# LOC100283790 – Nucleoside diphosphate kinase, Zea mays

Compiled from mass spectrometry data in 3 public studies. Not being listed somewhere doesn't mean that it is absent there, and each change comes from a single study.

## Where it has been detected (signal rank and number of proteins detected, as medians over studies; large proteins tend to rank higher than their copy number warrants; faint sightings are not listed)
* leaf (Zea mays with Bipolaris maydis) — rank 200 of 680 (1 study)
* leaf — rank 610 of 1400 (2 studies, 560 to 660)

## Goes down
* leaves of popcorn inbred line L80 (low nitrogen use efficiency) at V6 stage; low nitrogen (10% N) vs high nitrogen (100% N): 1.8× (n=3)
* leaves of popcorn maize seedlings of the osmotic-sensitive inbred line 1877-3; PEG osmotic stress vs control in sensitive line: 3.2× (n=3)